# Leishmania donovani LDBPK_140470 Cystathionine beta-lyase-like protein [E9BBT2]

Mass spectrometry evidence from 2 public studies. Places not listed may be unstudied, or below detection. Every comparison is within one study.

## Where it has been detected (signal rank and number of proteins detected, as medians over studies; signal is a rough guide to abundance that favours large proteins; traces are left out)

* axenic amastigotes; #1300 of 2500 (1 study)
* cultured cells; #3300 of 5800 (2 studies, 2900 to 3700)

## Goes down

* Leishmania donovani ornithine decarboxylase deletion (del-odc) promastigotes | 24 h putrescine starvation vs putrescine-supplemented 0 h | 1.8× (n=3)
* Leishmania donovani ornithine decarboxylase deletion (del-odc) promastigotes | 48 h putrescine starvation vs putrescine-supplemented 0 h | 2.9× (n=3)
* Leishmania donovani spermidine synthase deletion (del-spdsyn) promastigotes | 24 h spermidine starvation vs spermidine-supplemented 0 h | 1.6× (n=3)
* Leishmania donovani spermidine synthase deletion (del-spdsyn) promastigotes | 48 h spermidine starvation vs spermidine-supplemented 0 h | 2.5× (n=3)